## OPG047 (Immune evasion protein OPG047), Vaccinia virus [O57174]

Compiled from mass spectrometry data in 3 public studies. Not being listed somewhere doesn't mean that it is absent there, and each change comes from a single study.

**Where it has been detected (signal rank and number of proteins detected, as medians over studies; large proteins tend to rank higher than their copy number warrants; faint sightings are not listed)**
- THP-1 macrophages (Homo sapiens with Vaccinia virus) | rank 3400 of 7200 (1 study)

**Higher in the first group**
- MG132 (from 2 h after infection) vs no MG132, in vaccinia virus infection at 12 h, in human HFFF-TERT fibroblasts: 2.5× (n=3)
- MVA infection (2 h) vs mock-infected, in human HFFF-TERT telomerase-immortalised foreskin fibroblasts: 19× (n=2)
- MVA infection (4 h) vs mock-infected, in human HFFF-TERT telomerase-immortalised foreskin fibroblasts: 14× (n=2)
- MVA infection (8 h) vs mock-infected, in human HFFF-TERT telomerase-immortalised foreskin fibroblasts: 14× (n=2)
- MVA infection (12 h) vs mock-infected, in human HFFF-TERT telomerase-immortalised foreskin fibroblasts: 15× (n=2); this study has 2 more such comparisons
- vvDD-IL15 vaccinia virus infection vs mock, in human PANC-1 pancreatic carcinoma cells: 3.1× (n=4)
- vvDD-IL2 vaccinia virus infection vs mock, in human PANC-1 pancreatic carcinoma cells: 2.9× (n=4)
- MVA infection (4 h) vs mock-infected (4 h), in PMA-differentiated human THP-1 macrophages: 95× (n=2)